**Pleurotus ostreatus PLEOSDRAFT_1060777 (Fe2OG dioxygenase domain-containing protein) [A0A067P9I3]**

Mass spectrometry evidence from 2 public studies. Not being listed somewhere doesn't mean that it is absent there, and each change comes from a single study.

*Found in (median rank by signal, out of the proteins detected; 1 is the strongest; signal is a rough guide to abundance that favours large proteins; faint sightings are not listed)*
  cultured cells	no. 1100 of 3500 (2 studies, 690 to 1600)

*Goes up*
  xylose only vs glucose only as carbon source [Pleurotus ostreatus mycelium grown in submerged culture]: 1.6x (n=2)
  30% glucose/70% xylose vs glucose only as carbon source [Pleurotus ostreatus mycelium grown in submerged culture]: 1.6x (n=2)